COX19 Cytochrome c oxidase assembly protein COX19 in Homo sapiens

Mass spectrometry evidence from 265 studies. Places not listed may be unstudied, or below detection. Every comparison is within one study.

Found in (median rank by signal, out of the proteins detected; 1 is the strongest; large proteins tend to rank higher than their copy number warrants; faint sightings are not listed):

- blastocyst — #1200 of 5800 (1 study)
- colon organoids — #1600 of 6800 (1 study)
- occipital artery — #1300 of 4200 (1 study)
- heart left ventricle — #2500 of 6800 (2 studies)
- HCC1937 cells — #1900 of 4100 (1 study)
- jejunal enterocytes — #2400 of 6200 (1 study)
- HAP1 cells — #3000 of 8600 (3 studies, 1700 to 4600)
- H1299 cells — #2900 of 7500 (2 studies, 2100 to 3700)
- mobilized peripheral blood CD34+ cells — #3000 of 8300 (1 study)
- iPSC-derived dopaminergic neurons — #3100 of 8800 (1 study)
- pancreatic cancer cell lines — #2000 of 3500 (1 study)
- K029A cells — #2700 of 6300 (1 study)
- left ventricle — #2600 of 5600 (4 studies, 2300 to 4300)
- MCF-7 cells — #2900 of 7200 (11 studies, middle half 2300 to 4200)
- cancer cell lines — #3000 of 6600 (1 study)
- PEO1 cells — #2900 of 6300 (1 study)
- liver — #3200 of 7500 (2 studies, 1500 to 4800)
- temporal artery — #2400 of 4200 (1 study)
- right atrium — #2700 of 5200 (2 studies, 2600 to 2800)
- A549 cells (Homo sapiens with Influenza A virus) — #3500 of 8800 (2 studies, 3100 to 4000)
- Flp-In 293 cells — #3300 of 7700 (1 study)
- LP-1 cells — #3500 of 8100 (1 study)
- primary hepatocytes — #2800 of 5400 (2 studies, 2300 to 3400)
- bone marrow plasma cells — #2700 of 4900 (2 studies)
- proximal tubular epithelial cells — #3100 of 6400 (1 study)
- EBC-1 cells — #2800 of 5000 (2 studies, 1700 to 3800)
- soleus muscle — #3000 of 5800 (1 study)
- SUM159PT cells — #3100 of 6400 (1 study)
- MD55A3 cells — #3500 of 7700 (1 study)
- left atrium — #2900 of 5300 (1 study)
- T47D cells — #2700 of 4800 (2 studies, 1400 to 4100)
- jejunal mucosa — #3200 of 6400 (1 study)
- Hep3B2.1-7 cells — #3300 of 6600 (1 study)
- SK-N-BE(2) cells — #3500 of 7600 (1 study)
- umbilical vein endothelial cells — #3300 of 6500 (1 study)
- interventricular septum — #3000 of 5400 (1 study)
- A375 cells — #3600 of 8000 (5 studies, 3100 to 5700)
- SNU-423 cells — #3400 of 6600 (1 study)
- hESC-derived organoids — #3500 of 7200 (1 study)
- leukemic stem/progenitor cells — #3700 of 7800 (1 study)
- HEK293 Flp-In cells — #3800 of 8400 (1 study)
- MIA PaCa-2 cells — #3300 of 6100 (3 studies, 3200 to 4100)
- GP2d cells — #3300 of 6200 (1 study)
- hippocampus — #2900 of 4800 (1 study)
- jejunal enteroids — #3500 of 6700 (1 study)
- endothelial colony forming cells — #3800 of 8300 (1 study)
- AMO-1 cells — #3100 of 5300 (1 study)
- fibroblasts — #3600 of 7200 (2 studies, 3500 to 3700)
- MM.1S cells — #3600 of 6900 (4 studies, 3100 to 3800)
- colorectal tumor — #4300 of 10000 (1 study)
- MEL202 R625G-DEG cells — #3900 of 7900 (1 study)
- colon — #3300 of 5800 (2 studies, 2800 to 3800)
- heart — #2800 of 4200 (1 study)
- Caco-2 cells (Homo sapiens with Severe acute respiratory syndrome coronavirus 2) — #3100 of 4900 (1 study)
- PC-3 cells — #3800 of 7500 (4 studies, 1900 to 5200)
- lymphoma cell lines — #4200 of 9100 (1 study)
- fibroblasts (Homo sapiens with Human betaherpesvirus 5) — #3600 of 6900 (1 study)
- aortic endothelial cells — #4100 of 8600 (1 study)
- THP-1 cells — #3500 of 6200 (2 studies, 3300 to 3700)
- lung endothelial cells — #4100 of 8500 (1 study)
- DAOY cells — #3700 of 7000 (1 study)
- T-ALL cells — #3800 of 7500 (1 study)
- hepatocytes — #3200 of 5200 (1 study)
- liver endothelial cells — #4100 of 8400 (1 study)
- HepG2 cells — #4000 of 8000 (8 studies, middle half 3400 to 4600)
- A375R cells — #3400 of 5600 (1 study)
- LNCaP cells — #4000 of 7700 (2 studies, 3900 to 4100)
- SK-MEL-2 cells — #3700 of 6600 (1 study)
- Jurkat cells — #4000 of 7500 (7 studies, 2900 to 4900)
- skin organoid epidermis — #3900 of 7100 (1 study)
- A549 cells — #4000 of 7400 (11 studies, middle half 3300 to 4300)
- H460 cells — #3700 of 6500 (1 study)
- SK-N-SH cells (Homo sapiens with Severe acute respiratory syndrome coronavirus 2) — #3200 of 4600 (1 study)
- K562 cells — #3900 of 7100 (7 studies, 1400 to 4700)
- Huh7 cells (Homo sapiens with SARS coronavirus) — #3700 of 6500 (1 study)
- SW480 cells — #4100 of 7900 (5 studies, 2600 to 5000)
- LPS141 cells — #3800 of 6600 (1 study)
- OVCAR-3 cells — #4300 of 8700 (2 studies, 4200 to 4500)
- SNU-C5 cells (Homo sapiens with Escherichia coli) — #4500 of 9100 (1 study)
- myocardium — #3600 of 6000 (1 study)
- dermal microvascular endothelial cells — #3800 of 6700 (2 studies, 3500 to 4200)
- T-REx-293 cells — #4500 of 8900 (1 study)
- brain endothelial cells — #4400 of 8500 (1 study)
- OV231 cells — #4000 of 7200 (1 study)
- T cells — #3500 of 5400 (1 study)
- HEK293T cells — #4100 of 7200 (12 studies, middle half 3200 to 4500)
- prostate cancer cells — #4400 of 8400 (2 studies, 4100 to 4600)
- iPSC-derived cardiomyocytes — #5000 of 11000 (1 study)
- cervical squamous cell carcinoma cells — #3800 of 6300 (1 study)
- cancer-associated fibroblasts — #3800 of 6400 (1 study)
- induced pluripotent stem cells — #4300 of 7800 (4 studies, 2500 to 4800)
- HCT116 cells — #4100 of 7400 (9 studies, middle half 3800 to 4200)
- U-87 MG cells — #4300 of 7900 (2 studies, 3500 to 5100)
- Huh7 cells (Homo sapiens with Severe acute respiratory syndrome coronavirus 2) — #4200 of 7600 (1 study)
- blood outgrowth endothelial cells — #4400 of 8300 (1 study)
- mesangial cells — #4000 of 6800 (1 study)
- white matter — #4000 of 6900 (1 study)
- BT-20 cells — #3800 of 6000 (2 studies, 2400 to 5200)
- dermal fibroblasts — #3900 of 6300 (2 studies, 2100 to 5600)
- OCI-Ly1 cells — #4400 of 7900 (1 study)
- MDA-MB-231 cells — #4700 of 9300 (5 studies, 3000 to 5900)
- HEK293 cells — #4200 of 7500 (13 studies, middle half 3700 to 4600)
- iPSC-derived macrophages — #4700 of 9100 (1 study)
- SH-SY5Y cells — #4200 of 7300 (4 studies, 3500 to 5100)
- mammary xenograft tumor (Homo sapiens with Mus musculus) — #4500 of 8300 (1 study)
- Huh7 cells — #4300 of 7500 (6 studies, 1400 to 4500)
- kidney endothelial cells — #4600 of 8500 (1 study)
- RC-K8 cells — #4400 of 7800 (1 study)
- SNU-C5 cells — #4400 of 8000 (1 study)
- EA.hy926 cells — #4400 of 7900 (2 studies, 4200 to 4700)
- cardiac endothelial cells — #4600 of 8400 (1 study)
- embryonic stem cells — #4300 of 7200 (1 study)
- T24 cells — #3800 of 5700 (1 study)
- U937 cells — #4200 of 6800 (2 studies, 4100 to 4200)
- synovial membrane — #4200 of 7000 (1 study)
- AML cells — #4000 of 6200 (2 studies, 3800 to 4100)
- induced hepatocytes — #3900 of 5900 (1 study)
- Panc-1 cells — #4300 of 7200 (4 studies, 2400 to 5700)
- OPM-2 cells — #4600 of 8100 (1 study)
- lung adenocarcinoma cells — #4300 of 7100 (2 studies, 3000 to 5600)
- MelJuSo cells — #4200 of 6700 (1 study)
- HT-29 cells — #4900 of 9100 (3 studies, 4500 to 6000)
- MFM223 and MDA-MB-231 cells — #4300 of 6900 (1 study)
- cholangiocytes — #4500 of 7500 (1 study)
- KM12 cells — #4300 of 6700 (1 study)
- 293T cells — #4500 of 7600 (1 study)
- gastric cancer cell lines — #4500 of 7500 (1 study)
- DLD-1 cells — #5100 of 9300 (2 studies, 4700 to 5400)
- MV4-11 cells — #4500 of 7400 (3 studies, 2700 to 4600)
- 293T cells (Homo sapiens with Severe acute respiratory syndrome coronavirus 2) — #4600 of 7600 (1 study)
- Ramos cells — #4300 of 6600 (3 studies, 2800 to 4500)
- OV81.2 cells — #4500 of 7200 (1 study)
- KM12SM cells — #4400 of 6700 (1 study)
- SW1463 cells — #5000 of 8600 (1 study)
- CD4+ T cells — #4700 of 7700 (2 studies, 4600 to 4900)
- kidney tubulointerstitium — #4400 of 6800 (1 study)
- NCI-H1568 cells — #4600 of 7200 (1 study)
- PSN1 cells — #5100 of 8900 (1 study)
- HFFF-TERT fibroblasts (Homo sapiens with Human betaherpesvirus 5) — #4300 of 6200 (1 study)
- A549-hACE2 cells — #4400 of 6700 (1 study)
- N/TERT-1 keratinocytes — #4500 of 6900 (1 study)
- OVCAR-8 cells — #4400 of 6600 (1 study)
- MCF7 and T47D cells — #4700 of 7400 (1 study)
- A549-hACE2 cells (Homo sapiens with Severe acute respiratory syndrome coronavirus 2) — #4500 of 6700 (1 study)
- iPSC-derived midbrain progenitor cells — #4500 of 6700 (1 study)
- LM2 cells — #4700 of 7100 (1 study)
- H441 cells — #4900 of 7700 (2 studies, 4600 to 5200)
- KM12C cells — #4600 of 6800 (1 study)
- KYSE-270 cells — #5100 of 8300 (1 study)
- A2780 cells — #4900 of 7600 (2 studies, 4700 to 5100)
- induced neurons — #5200 of 8700 (2 studies, 4400 to 6100)
- MEG-01 cells — #4800 of 7400 (1 study)
- CD34+ hematopoietic stem/progenitor cells — #4700 of 7000 (1 study)
- NCI-H660 cells — #5500 of 9500 (1 study)
- BLM cells — #5000 of 7700 (1 study)
- iPSC-derived astrocytes (Homo sapiens with JC polyomavirus) — #4900 of 7600 (1 study)
- medulloblastoma — #5200 of 8200 (1 study)
- HUVEC — #5400 of 8900 (2 studies, 5000 to 5800)
- MCF10A cells — #5100 of 7800 (2 studies, 3900 to 6300)
- Huh7 cells (Homo sapiens with MERS coronavirus) — #4800 of 6900 (1 study)
- medulloblastoma tumor — #5200 of 8300 (1 study)
- lentoid bodies — #5400 of 8700 (1 study)
- cerebral organoids — #5100 of 7800 (1 study)
- NCI-H1975 cells — #5200 of 7900 (1 study)
- SW620 cells — #5200 of 7900 (1 study)
- U2OS cells — #5600 of 8300 (4 studies, 4800 to 6000)
- head and neck squamous cell carcinoma tumor — #5900 of 9200 (1 study)
- HT-1080 cells — #5800 of 8900 (1 study)
- cultured cancer cells — #5800 of 8300 (1 study)
- JJN-3 cells — #5900 of 8400 (1 study)
- foreskin fibroblasts — #6000 of 8800 (1 study)
- embryoid bodies — #6200 of 8900 (1 study)
- Merkel cell carcinoma xenograft tumor (Homo sapiens with Mus musculus) — #7200 of 11000 (1 study)
- 1321N1 cells — #7200 of 11000 (1 study)
- LS180 cells — #7300 of 11000 (1 study)

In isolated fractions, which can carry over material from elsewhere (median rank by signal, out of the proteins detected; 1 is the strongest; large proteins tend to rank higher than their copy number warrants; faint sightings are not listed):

- HEK293T cells, mitochondria — #720 of 2800 (1 study)

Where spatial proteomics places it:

- mitochondrion — U2OS cells, NCI-H1975 cells, NCI-H2009 cells, Flp-In 293 cells, HEK293 cells, iNeurons, A549 cells
- nucleosol (UniProt gives cytoplasm and cytosol) — HCC827 cells, MCF7 cells, NCI-H322 cells

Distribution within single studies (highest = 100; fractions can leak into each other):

- MCF7 cells 100, SK-BR-3 cells 76, LCC2 cells 69, HCC1937 cells 62, down to HCC70 cells 54
- MCF7 cells 100, T47D cells 84, MDA-MB-157 cells 79, HCC1419 cells 66, down to HCC38 cells 44
- SK-MEL-3 cells 100, G-361 cells 70, A375 cells 42, SK-MEL-1 cells 39, down to SH-4 cells 24
- Jurkat cells 100, HEK293T cells 61, SK-N-AS cells 31, CAL-33 cells 30
- adipocytes 100, stromal vascular fraction 41
- HepG2 cells 100, Hep3B cells 85, SNU-182 cells 78, PH5CH hepatocytes 66, down to HuH-1 cells 26
- MCF7 cells 100, Jurkat cells 70, K562 cells 52, LPS141 cells 50, down to NCI-H2030 cells 31
- MIA PaCa-2 cells 100, HPAC cells 46, AsPC-1 cells 38, PANC-1 cells 29, down to Panc 10.05 cells 9
- HepG2 cells 100, Hep3B cells 85, SNU-182 cells 78, PH5CH-LTm cells 78, down to HuH-1 cells 27
- fractions of MDA-MB-231 cells: motile vesicles 100, blebbisomes 56

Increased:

- auxin-induced UPF1 depletion (12 h) vs DMSO — human HCT116 cells with auxin-inducible degron-tagged UPF1 — 1.6× (n=3)
- auxin-induced UPF1 depletion (15 h) vs DMSO — human HCT116 cells with auxin-inducible degron-tagged UPF1 — 1.6× (n=5)
- alternative oxidase expression vs none, in COX4I1/COX4I2 knockout cells — human HEK293 cells — 3.3× (n=3, technical repeats)
- AOX expression in COX6B1 knockout vs COX6B1 knockout — human HEK293 cells — 3.5× (n=3)
- hypoxia (1% O2, 1 week) vs normoxia (21% O2) — human HEK293 wild-type cells — 1.5× (n=3)
- doxycycline-induced AFG3L2 E408Q vs uninduced (DMSO) — human HEK cells with inducible His-tagged AFG3L2 — 1.5× (n=5)
- MG132 (from 2 h after infection) vs no MG132, in vaccinia virus infection at 12 h — human HFFF-TERT fibroblasts — 1.3× (n=3)
- sodium butyrate plus IL-5 (5 days) vs undifferentiated — human HL-60 clone 15 cells — 2.5× (n=4)
- narciclasine (24 h) vs DMSO — human HMC3 microglial cells — 2.5× (n=3)
- Torin2 (24 h) vs DMSO — human HMC3 microglial cells — 2.5× (n=3)
- PHD2 and GSTP1 double knockout vs control — human HT29 colorectal cancer cells — 1.5× (n=3)
- replicative senescence vs proliferative cells — human IMR90 lung fibroblasts — 1.7× (n=4)
- induced hepatocytes vs iPSCs, both control — induced hepatocytes differentiated from human iPSCs in culture vs human induced pluripotent stem cells — 1.6× (n=5)
- day 2 vs day 0 of neuronal differentiation — H9 human embryonic stem cells differentiating into induced neurons by NGN2 induction — 1.3× (n=2)
- day 4 vs day 0 of neuronal differentiation — H9 human embryonic stem cells differentiating into induced neurons by NGN2 induction — 1.6× (n=2)
- day 6 vs day 0 of neuronal differentiation — H9 human embryonic stem cells differentiating into induced neurons by NGN2 induction — 1.8× (n=2)
- day 8 vs day 0 of neuronal differentiation — H9 human embryonic stem cells differentiating into induced neurons by NGN2 induction — 1.8× (n=2); this study has 2 more such comparisons
- day 4 of differentiation vs day 0 iPSCs — human Ff-I01 iPSCs differentiated into hepatocyte-like cells in 2D culture — 1.8× (n=2)
- day 7 of differentiation vs day 0 iPSCs — human Ff-I01 iPSCs differentiated into hepatocyte-like cells in 2D culture — 2.4× (n=3)
- day 9 of differentiation vs day 0 iPSCs — human Ff-I01 iPSCs differentiated into hepatocyte-like cells in 2D culture — 1.7× (n=3)
- day 11 of differentiation vs day 0 iPSCs — human Ff-I01 iPSCs differentiated into hepatocyte-like cells in 2D culture — 2× (n=3); this study has 3 more such comparisons
- JPH203 vs untreated — human MIA PaCa-2 pancreatic cancer cells — 1.5× (n=3)
- doxycycline-induced CDS2 knockout vs DMSO vehicle — human OMM2.5 uveal melanoma cells expressing Cas9 with a doxycycline-inducible CDS2 sgRNA — 1.4× (n=3)
- rosiglitazone vs DMSO (8 days) — in vitro differentiated human SGBS adipocytes — 1.8× (n=3)
- 10 µM TBBPS vs DMSO (8 days) — in vitro differentiated human SGBS adipocytes — 2.1× (n=4)
- 10 µM TCBPS vs DMSO (8 days) — in vitro differentiated human SGBS adipocytes — 1.8× (n=4)

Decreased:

- 22Rv1 prostate cancer cells vs benign RWPE-1 cells, both in MEM — human 22Rv1 prostate cancer cells vs human RWPE-1 benign prostate epithelial cells — 1.8× (n=3)
- riboflavin-deficient vs 1 µM riboflavin medium, 96 h — human A375 melanoma cells — 1.6× (n=5)
- riboflavin-deficient vs 1 µM riboflavin medium, 144 h — human A375 melanoma cells — 2.2× (n=5)
- adrenocortical tumour vs normal adrenal tissue — adrenal gland tissue from children — 2× (n=32)
- indisulam (24 h) vs DMSO — human HCT116 cells — 2× (n=6)
- E326K GCase overexpression vs empty vector — human Flp-In T-REx HEK293 cells inducibly expressing V5-FLAG-tagged GCase or empty vector — 1.3× (n=2)
- COX6B1 knockout vs wild type — human HEK293 cells — 3.2× (n=3)
- chronic heat stress 39 °C for 1 day vs 37 °C, wild type — human HEK293T cells — 1.7× (n=3)
- chronic heat stress 39 °C for 4 days vs 37 °C, wild type — human HEK293T cells — 1.5× (n=3)
- chronic heat stress 39 °C for 1 day vs 37 °C, Hsp90β knockout — human HEK293T cells — 1.5× (n=3)
- chronic heat stress 39 °C for 4 days vs 37 °C, Hsp90β knockout — human HEK293T cells — 1.6× (n=3)
- 10-fold excess cysteine vs complete medium (24 h) — human HEK293T cells — 4.7× (n=4)
- MLN4924 vs DMSO in complete medium — human HEK293T cells — 1.5× (n=4)
- MERS-CoV infection (24 h) vs mock — human Huh7 hepatoma cells — 1.3× (n=3)
- Ngn2-induced neurons (18 days) vs hiPSCs — human hiPSC-derived Ngn2-induced neurons vs human hiPSCs — 9.2× (n=2)
- iPSC 201B7 vs parental dermal fibroblasts — human induced pluripotent stem cells 201B7 vs human dermal fibroblasts HDF1388 in culture — 1.5× (n=3)
- erdafitinib-resistant vs parental — human JMSU1 bladder cancer cells — 1.5× (n=3)
- activation for 18 h vs unstimulated — human Jurkat T cells — 1.5× (n=3)
- LIN28A overexpression vs empty vector — human K562 cells stably transduced with a lentiviral vector — 2.1× (n=3)
- 10-fold excess cysteine vs complete medium (24 h) — human K562 cells — 2.3× (n=4)
- aortic valve stenosis vs mitral valve regurgitation — left ventricular myocardial tissue of human adults — 1.5× (n=17)
- compound T (48 h) vs DMSO — human LNCaP cells — 3.4× (n=3)
- long-term estrogen-deprived (LTED) vs parental, both serum-starved and unstimulated — human MCF7 breast cancer cells — 2.1× (n=3)
- long-term estrogen-deprived (LTED) cells in their own estrogen-free medium vs parental cells in normal medium — human MCF7 breast cancer cells — 1.7× (n=3)
- long-term estrogen deprivation vs parental regular medium — human MCF7 breast cancer cells — 2× (n=3)
- sotorasib (3 days) vs DMSO — human pancreatic ductal adenocarcinoma cells — 1.8× (n=3)
- β-boswellic acid (50 µM, 48 h) vs untreated — human PC-3 prostate cancer cells — 1.6× (n=3)
- 10 µM TBBPA vs DMSO (8 days) — in vitro differentiated human SGBS adipocytes — 2.5× (n=4)
- PMA-differentiated M0 macrophages vs undifferentiated THP-1 monocytes — PMA-differentiated human THP-1 macrophages vs human THP-1 cells — 1.6× (n=3)
- DON plus prostratin vs untreated — human U1 promonocytic cells latently infected with HIV-1 — 1.4× (n=3)

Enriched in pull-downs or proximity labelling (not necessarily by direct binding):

- COX19 pull-down vs wild-type control — immunoprecipitates from mitochondria-enriched fractions of human HEK293T cells — quantified only in COX19 IP (n=2)

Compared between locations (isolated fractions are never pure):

- primary adipocytes vs stromal vascular fraction — Homo sapiens — 2.1× higher (n=7)
- membrane/organelle fraction vs cytosol, resting cells — Homo sapiens CD4+ T cells — 5.1× higher (n=3)
- HLE cells vs PH5CH hepatocytes — Homo sapiens — 1.7× lower (n=3)